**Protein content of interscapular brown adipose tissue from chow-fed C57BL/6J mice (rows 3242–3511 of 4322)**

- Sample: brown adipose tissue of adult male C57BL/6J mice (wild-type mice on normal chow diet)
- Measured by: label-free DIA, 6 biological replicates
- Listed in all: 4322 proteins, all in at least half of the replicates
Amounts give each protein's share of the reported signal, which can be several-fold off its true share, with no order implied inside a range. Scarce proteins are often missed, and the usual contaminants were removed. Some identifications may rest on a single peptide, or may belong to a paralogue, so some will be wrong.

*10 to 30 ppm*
- Abhd10, Palmitoyl-protein thioesterase ABHD10, mitochondrial [Q6PE15]
- Adcy9, Adenylate cyclase type 9 [P51830]
- Alyref, THO complex subunit 4 [O08583]
- Angptl2, Angiopoietin-related protein 2 [Q9R045]
- Arhgef1, Rho guanine nucleotide exchange factor 1 [Q61210]
- Armc8, Armadillo repeat-containing protein 8 [Q9DBR3]
- Atp11c, Phospholipid-transporting ATPase 11C [Q9QZW0]
- C1ra, Complement C1r-A subcomponent [Q8CG16]
- Ccdc22, Coiled-coil domain-containing protein 22 [Q9JIG7]
- Cd151, CD151 antigen [O35566]
- Cmas, N-acylneuraminate cytidylyltransferase [Q99KK2]
- Cog5, Conserved oligomeric Golgi complex subunit 5 [Q8C0L8]
- Cpb2, Carboxypeptidase B2 [Q9JHH6]
- Creld2, Protein disulfide isomerase Creld2 [Q9CYA0]
- Cryzl1, Quinone oxidoreductase-like protein 1 [Q921W4]
- Cyp2b19, Cytochrome P450 2B19 [O55071]
- Ddx21, Nucleolar RNA helicase 2 [Q9JIK5]
- Dnajb6, DnaJ homolog subfamily B member 6 [O54946]
- Drg1, Developmentally-regulated GTP-binding protein 1 [P32233]
- Eef1akmt1, EEF1A lysine methyltransferase 1 [Q9CY45]
- Eif2b1, Translation initiation factor eIF2B subunit alpha [Q99LC8]
- Eogt, EGF domain-specific O-linked N-acetylglucosamine transferase [Q8BYW9]
- Erc1, ELKS/Rab6-interacting/CAST family member 1 [Q99MI1]
- Fam177a1, Protein FAM177A1 [Q8BR63]
- Fam3c, Protein FAM3C [Q91VU0]
- Fbln2, Fibulin-2 [P37889]
- Fgf1, Fibroblast growth factor 1 [P61148]
- Fkbp8, Peptidyl-prolyl cis-trans isomerase FKBP8 [O35465]
- Flii, Protein flightless-1 homolog [Q9JJ28]
- Flt1, Vascular endothelial growth factor receptor 1 [P35969]
- Folr2, Folate receptor beta [Q05685]
- Gadd45gip1, Large ribosomal subunit protein mL64 [Q9CR59]
- Gls, Glutaminase kidney isoform, mitochondrial [D3Z7P3]
- Golga3, Golgin subfamily A member 3 [P55937]
- Gripap1, GRIP1-associated protein 1 [Q8VD04]
- Hddc2, 5'-deoxynucleotidase HDDC2 [Q3SXD3]
- Hpcal4, Hippocalcin-like protein 4 [Q8BGZ1]
- Hsd3b7, 3 beta-hydroxysteroid dehydrogenase type 7 [Q9EQC1]
- Hspa13, Heat shock 70 kDa protein 13 [Q8BM72]
- Hspa14, Heat shock 70 kDa protein 14 [Q99M31]
- Ighg2b, Immunoglobulin heavy constant gamma 2B [P01867]
- Irf2bpl, Probable E3 ubiquitin-protein ligase IRF2BPL [Q8K3X4]
- Krt18, Keratin, type I cytoskeletal 18 [P05784]
- Lrrc8a, Volume-regulated anion channel subunit LRRC8A [Q80WG5]
- Lsm6, U6 snRNA-associated Sm-like protein LSm6 [P62313]
- Mybbp1a, Myb-binding protein 1A [Q7TPV4]
- Myo1d, Unconventional myosin-Id [Q5SYD0]
- Nfix, Nuclear factor 1 X-type [P70257]
- Pafah1b3, Platelet-activating factor acetylhydrolase IB subunit alpha1 [Q61205]
- Parp12, Protein mono-ADP-ribosyltransferase PARP12 [Q8BZ20]
- Pds5a, Sister chromatid cohesion protein PDS5 homolog A [Q6A026]
- Pds5b, Sister chromatid cohesion protein PDS5 homolog B [Q4VA53]
- Pfkfb2, 6-phosphofructo-2-kinase/fructose-2,6-bisphosphatase 2 [P70265]
- Plekhf2, Pleckstrin homology domain-containing family F member 2 [Q91WB4]
- Ppm1g, Protein phosphatase 1G [Q61074]
- Ppp1r12b, Protein phosphatase 1 regulatory subunit 12B [Q8BG95]
- Ppt2, Lysosomal thioesterase PPT2 [O35448]
- Prkd2, Serine/threonine-protein kinase D2 [Q8BZ03]
- Prpf4, U4/U6 small nuclear ribonucleoprotein Prp4 [Q9DAW6]
- Ptpn1, Tyrosine-protein phosphatase non-receptor type 1 [P35821]
- Rabep2, Rab GTPase-binding effector protein 2 [Q91WG2]
- Rabgap1, Rab GTPase-activating protein 1 [A2AWA9]
- Rbp7, Retinoid-binding protein 7 [Q9EPC5]
- Rpa1, Replication protein A 70 kDa DNA-binding subunit [Q8VEE4]
- Saraf, Store-operated calcium entry-associated regulatory factor [Q8R3Q0]
- Scyl2, SCY1-like protein 2 [Q8CFE4]
- Serinc3, Serine incorporator 3 [Q9QZI9]
- Sowahc, Ankyrin repeat domain-containing protein SOWAHC [Q8C0J6]
- Sp100/Csprs, Nuclear autoantigen Sp-100 [O35892]
- Srsf6, Serine/arginine-rich splicing factor 6 [Q3TWW8]
- Ssrp1, FACT complex subunit SSRP1 [Q08943]
- Stam, Signal transducing adapter molecule 1 [P70297]
- Stat6, Signal transducer and transcription activator 6 [P52633]
- Stradb, STE20-related kinase adapter protein beta [Q8K4T3]
- Tapt1, Transmembrane anterior posterior transformation protein 1 [Q4VBD2]
- Thoc2, THO complex subunit 2 [B1AZI6]
- Tmem214, Transmembrane protein 214 [Q8BM55]
- Tmod4, Tropomodulin-4 [Q9JLH8]
- Tnks1bp1, 182 kDa tankyrase-1-binding protein [P58871]
- Tnrc6b, Trinucleotide repeat-containing gene 6B protein [Q8BKI2]
- Trappc9, Trafficking protein particle complex subunit 9 [Q3U0M1]
- Tspan4, Tetraspanin-4 [Q9DCK3]
- Tspan9, Tetraspanin-9 [Q8BJU2]
- Txlna, Alpha-taxilin [Q6PAM1]
- Ufc1, Ubiquitin-fold modifier-conjugating enzyme 1 [Q9CR09]
- Vti1b, Vesicle transport through interaction with t-SNAREs homolog 1B [O88384]
- Wasf2, Actin-binding protein WASF2 [Q8BH43]
- Wls, Protein wntless homolog [Q6DID7]

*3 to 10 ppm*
- Adgre5, Adhesion G protein-coupled receptor E5 [Q9Z0M6]
- Akap8, A-kinase anchor protein 8 [Q9DBR0]
- Aldoc, Fructose-bisphosphate aldolase C [P05063]
- Alkbh3, Alpha-ketoglutarate-dependent dioxygenase alkB homolog 3 [Q8K1E6]
- Ap1g2, AP-1 complex subunit gamma-like 2 [O88512]
- Ap3m1, AP-3 complex subunit mu-1 [Q9JKC8]
- Appl2, DCC-interacting protein 13-beta [Q8K3G9]
- Aqr, RNA helicase aquarius [Q8CFQ3]
- Arhgap26, Rho GTPase-activating protein 26 [Q6ZQ82]
- Arhgap29, Rho GTPase-activating protein 29 [Q8CGF1]
- Arl6ip6, ADP-ribosylation factor-like protein 6-interacting protein 6 [Q8BH07]
- Armc6, Armadillo repeat-containing protein 6 [Q8BNU0]
- Atp1a3, Sodium/potassium-transporting ATPase subunit alpha-3 [Q6PIC6]
- Bag5, BAG family molecular chaperone regulator 5 [Q8CI32]
- Brcc3, Lys-63-specific deubiquitinase BRCC36 [P46737]
- Bsdc1, BSD domain-containing protein 1 [Q80Y55]
- Cask, Peripheral plasma membrane protein CASK [O70589]
- Ccdc6, Coiled-coil domain-containing protein 6 [D3YZP9]
- Cd99l2, CD99 antigen-like protein 2 [Q8BIF0]
- Cdc37l1, Hsp90 co-chaperone Cdc37-like 1 [Q9CZP7]
- Cfdp1, Craniofacial development protein 1 [O88271]
- Cgnl1, Cingulin-like protein 1 [Q6AW69]
- Chmp2b, Charged multivesicular body protein 2b [Q8BJF9]
- Cog6, Conserved oligomeric Golgi complex subunit 6 [Q8R3I3]
- Col28a1, Collagen alpha-1(XXVIII) chain [Q2UY11]
- Cpsf2, Cleavage and polyadenylation specificity factor subunit 2 [O35218]
- Cript, Cysteine-rich PDZ-binding protein [O70333]
- Csnk2a2, Casein kinase II subunit alpha' [O54833]
- Cwc15, Spliceosome-associated protein CWC15 homolog [Q9JHS9]
- Cyb5d2, Neuferricin [Q5SSH8]
- Cyp2j5, Cytochrome P450 2J5 [O54749]
- Dcaf11, DDB1- and CUL4-associated factor 11 [Q91VU6]
- Dctn5, Dynactin subunit 5 [Q9QZB9]
- Dcxr, L-xylulose reductase [Q91X52]
- Dennd10, DENN domain-containing protein 10 [Q9D8N2]
- Dera, Deoxyribose-phosphate aldolase [Q91YP3]
- Diaph1, Protein diaphanous homolog 1 [O08808]
- Dtd1, D-aminoacyl-tRNA deacylase 1 [Q9DD18]
- Dtd2, D-aminoacyl-tRNA deacylase 2 [Q8BHA3]
- Eef1e1, Eukaryotic translation elongation factor 1 epsilon-1 [Q9D1M4]
- Eif2b4, Translation initiation factor eIF2B subunit delta [Q61749]
- Elp3, Elongator complex protein 3 [Q9CZX0]
- Emc3, ER membrane protein complex subunit 3 [Q99KI3]
- Enah, Protein enabled homolog [Q03173]
- Epn1, Epsin-1 [Q80VP1]
- Exosc6, Exosome complex component MTR3 [Q8BTW3]
- Exosc8, Exosome complex component RRP43 [Q9D753]
- F13b, Coagulation factor XIII B chain [Q07968]
- Fbxo21, F-box only protein 21 [Q8VDH1]
- Fbxo4, F-box only protein 4 [Q8CHQ0]
- Fcsk, L-fucose kinase [Q7TMC8]
- Gabpa, GA-binding protein alpha chain [Q00422]
- Gdf11, Growth/differentiation factor 11 [Q9Z1W4]
- Gmfg, Glia maturation factor gamma [Q9ERL7]
- Golga5, Golgin subfamily A member 5 [Q9QYE6]
- Gopc, Golgi-associated PDZ and coiled-coil motif-containing protein [Q8BH60]
- Gpt2, Alanine aminotransferase 2 [Q8BGT5]
- Grb14, Growth factor receptor-bound protein 14 [Q9JLM9]
- Gsk3a, Glycogen synthase kinase-3 alpha [Q2NL51]
- Gtf2b, Transcription initiation factor IIB [P62915]
- Gtf2f2, General transcription factor IIF subunit 2 [Q8R0A0]
- Gtpbp3, 5-taurinomethyluridine-[tRNA] synthase subunit GTPB3, mitochondrial [Q923K4]
- H2-K1, H-2 class I histocompatibility antigen, K-B alpha chain [P01901]
- Hacl1, 2-hydroxyacyl-CoA lyase 1 [Q9QXE0]
- Hgsnat, Heparan-alpha-glucosaminide N-acetyltransferase [Q3UDW8]
- Hnrnpa0, Heterogeneous nuclear ribonucleoprotein A0 [Q9CX86]
- Hspb2, Heat shock protein beta-2 [Q99PR8]
- Htatsf1, 17S U2 SnRNP complex component HTATSF1 [Q8BGC0]
- Iap, IgE-binding protein [P03975]
- Idnk, Probable gluconokinase [Q8R0J8]
- Ifi30, Gamma-interferon-inducible lysosomal thiol reductase [Q9ESY9]
- Itgb4, Integrin beta-4 [A2A863]
- Itpk1, Inositol-tetrakisphosphate 1-kinase [Q8BYN3]
- Jph1, Junctophilin-1 [Q9ET80]
- Jph2, Junctophilin-2 [Q9ET78]
- Lancl2, LanC-like protein 2 [Q9JJK2]
- Larp1, La-related protein 1 [Q6ZQ58]
- Lgals3, Galectin-3 [P16110]
- Limd1, LIM domain-containing protein 1 [Q9QXD8]
- Lyve1, Lymphatic vessel endothelial hyaluronic acid receptor 1 [Q8BHC0]
- Map7d1, MAP7 domain-containing protein 1 [A2AJI0]
- Metap1d, Methionine aminopeptidase 1D, mitochondrial [Q9CPW9]
- Mlst8, Target of rapamycin complex subunit LST8 [Q9DCJ1]
- Mon2, Protein MON2 homolog [Q80TL7]
- Mospd2, Motile sperm domain-containing protein 2 [Q9CWP6]
- Mpdz, Multiple PDZ domain protein [Q8VBX6]
- Mrm1, rRNA methyltransferase 1, mitochondrial [Q99J25]
- Mrps14, Small ribosomal subunit protein uS14m [Q9CR88]
- Mta2, Metastasis-associated protein MTA2 [Q9R190]
- Mto1, 5-taurinomethyluridine-[tRNA] synthase subunit MTO1, mitochondrial [Q923Z3]
- Mup20, Major urinary protein 20 [Q5FW60]
- Myof, Myoferlin [Q69ZN7]
- Myorg, Myogenesis-regulating glycosidase [Q69ZQ1]
- Naa35, N-alpha-acetyltransferase 35, NatC auxiliary subunit [Q6PHQ8]
- Nceh1, Neutral cholesterol ester hydrolase 1 [Q8BLF1]
- Ndufaf6, NADH dehydrogenase (ubiquinone) complex I, assembly factor 6 [A2AIL4]
- Negr1, Neuronal growth regulator 1 [Q80Z24]
- Nudcd1, NudC domain-containing protein 1 [Q6PIP5]
- Nudt9, ADP-ribose pyrophosphatase, mitochondrial [Q8BVU5]
- Numb, Protein numb homolog [Q9QZS3]
- Nup107, Nuclear pore complex protein Nup107 [Q8BH74]
- Nup54, Nuclear pore complex protein Nup54 [Q8BTS4]
- Nxf1, Nuclear RNA export factor 1 [Q99JX7]
- Oxr1, Oxidation resistance protein 1 [Q4KMM3]
- Paox, Peroxisomal N(1)-acetyl-spermine/spermidine oxidase [Q8C0L6]
- Papln, Papilin [Q9EPX2]
- Parp9, Protein mono-ADP-ribosyltransferase PARP9 [Q8CAS9]
- Parvb, Beta-parvin [Q9ES46]
- Perm1, PGC-1 and ERR-induced regulator in muscle protein 1 [Q149B8]
- Phldb1, Pleckstrin homology-like domain family B member 1 [Q6PDH0]
- Pip4k2a, Phosphatidylinositol 5-phosphate 4-kinase type-2 alpha [O70172]
- Pisd, Phosphatidylserine decarboxylase proenzyme, mitochondrial [Q8BSF4]
- Pitpnm1, Membrane-associated phosphatidylinositol transfer protein 1 [O35954]
- Plcg1, 1-phosphatidylinositol 4,5-bisphosphate phosphodiesterase gamma-1 [Q62077]
- Plp1, Myelin proteolipid protein [P60202]
- Pnpla6, Patatin-like phospholipase domain-containing protein 6 [Q3TRM4]
- Pofut1, GDP-fucose protein O-fucosyltransferase 1 [Q91ZW2]
- Polg2, DNA polymerase subunit gamma-2 [Q9QZM2]
- Ppip5k1, Inositol hexakisphosphate and diphosphoinositol-pentakisphosphate kinase 1 [A2ARP1]
- Ppp1r18, Phostensin [Q8BQ30]
- Ppp2r5e, Serine/threonine-protein phosphatase 2A 56 kDa regulatory subunit epsilon isoform [Q61151]
- Ppp4r3a, Serine/threonine-protein phosphatase 4 regulatory subunit 3A [Q6P2K6]
- Prkacb, cAMP-dependent protein kinase catalytic subunit beta [P68181]
- Prpf38b, Pre-mRNA-splicing factor 38B [Q80SY5]
- Psmg1, Proteasome assembly chaperone 1 [Q9JK23]
- Pten, Phosphatidylinositol 3,4,5-trisphosphate 3-phosphatase and dual-specificity protein phosphatase PTEN [O08586]
- Ptgfrn, Prostaglandin F2 receptor negative regulator [Q9WV91]
- Ptpn23, Tyrosine-protein phosphatase non-receptor type 23 [Q6PB44]
- Ptpn9, Tyrosine-protein phosphatase non-receptor type 9 [O35239]
- Q9D7E4, UPF0449 protein C19orf25 homolog
- Qsox2, Sulfhydryl oxidase 2 [Q3TMX7]
- Rab11fip5, Rab11 family-interacting protein 5 [Q8R361]
- Reep3, Receptor expression-enhancing protein 3 [Q99KK1]
- Rpl31, Large ribosomal subunit protein eL31 [P62900]
- Rps5, Small ribosomal subunit protein uS7 [P97461]
- Rrm1, Ribonucleoside-diphosphate reductase large subunit [P07742]
- Scfd2, Sec1 family domain-containing protein 2 [Q8BTY8]
- Sirpa, Tyrosine-protein phosphatase non-receptor type substrate 1 [P97797]
- Sirt4, NAD-dependent protein lipoamidase sirtuin-4, mitochondrial [Q8R216]
- Slc25a15, Mitochondrial ornithine transporter 1 [Q9WVD5]
- Slc25a33, Solute carrier family 25 member 33 [Q3TZX3]
- Snap23/Snap25, Synaptosomal-associated protein 23 [O09044]
- Snrpb2, U2 small nuclear ribonucleoprotein B'' [Q9CQI7]
- Srpra, Signal recognition particle receptor subunit alpha [Q9DBG7]
- Ssu72, RNA polymerase II subunit A C-terminal domain phosphatase SSU72 [Q9CY97]
- Stard7, StAR-related lipid transfer protein 7, mitochondrial [Q8R1R3]
- Stk39, STE20/SPS1-related proline-alanine-rich protein kinase [Q9Z1W9]
- Stx6, Syntaxin-6 [Q9JKK1]
- Stxbp5, Syntaxin-binding protein 5 [Q8K400]
- Sympk, Symplekin [Q80X82]
- Synj1, Synaptojanin-1 [Q8CHC4]
- Synpo2l, Synaptopodin 2-like protein [Q8BWB1]
- Tafazzin, Tafazzin [Q91WF0]
- Tbc1d10b, TBC1 domain family member 10B [Q8BHL3]
- Thtpa, Thiamine-triphosphatase [Q8JZL3]
- Tm9sf1, Transmembrane 9 superfamily member 1 [Q9DBU0]
- Tmem14c, Transmembrane protein 14C [Q9CQN6]
- Tmem205, Transmembrane protein 205 [Q91XE8]
- Trim21, E3 ubiquitin-protein ligase TRIM21 [Q62191]
- Txlnb, Beta-taxilin [Q8VBT1]
- Txlng, Gamma-taxilin [Q8BHN1]
- Txndc9, Thioredoxin domain-containing protein 9 [Q9CQ79]
- Ubap2, Ubiquitin-associated protein 2 [Q91VX2]
- Ube3c, Ubiquitin-protein ligase E3C [Q80U95]
- Ube4b, Ubiquitin conjugation factor E4 B [Q9ES00]
- Ublcp1, Ubiquitin-like domain-containing CTD phosphatase 1 [Q8BGR9]
- Unc45b, Protein unc-45 homolog B [Q8CGY6]
- Uprt, Uracil phosphoribosyltransferase homolog [B1AVZ0]
- Use1, Vesicle transport protein USE1 [Q9CQ56]
- Ushbp1, Harmonin-binding protein USHBP1 [Q8R370]
- Vnn1, Pantetheinase [Q9Z0K8]
- Vps18, Vacuolar protein sorting-associated protein 18 homolog [Q8R307]
- Vps28, Vacuolar protein sorting-associated protein 28 homolog [Q9D1C8]
- Washc4, WASH complex subunit 4 [Q3UMB9]
- Wdr26, WD repeat-containing protein 26 [Q8C6G8]
- Wdr44, WD repeat-containing protein 44 [Q6NVE8]
- Xpo5, Exportin-5 [Q924C1]
- Yrdc, Threonylcarbamoyl-AMP synthase [Q3U5F4]
- Ythdf3, YTH domain-containing family protein 3 [Q8BYK6]
- Zhx2, Zinc fingers and homeoboxes protein 2 [Q8C0C0]
- Zranb2, Zinc finger Ran-binding domain-containing protein 2 [Q9R020]
- Zw10, Centromere/kinetochore protein zw10 homolog [O54692]